# Lipocln_cytosolic_FA-bd_dom domain-containing protein (APZ42_016906), Daphnia magna [A0A165A927]

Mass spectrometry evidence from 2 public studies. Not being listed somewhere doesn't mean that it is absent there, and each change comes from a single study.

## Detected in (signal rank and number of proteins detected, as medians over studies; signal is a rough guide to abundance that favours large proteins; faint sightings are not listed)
- whole body: no. 170 of 4400 (1 study)
- whole organism: no. 630 of 2300 (1 study)

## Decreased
- polystyrene microplastics vs control [whole Daphnia magna]: 3.4-fold (n=5)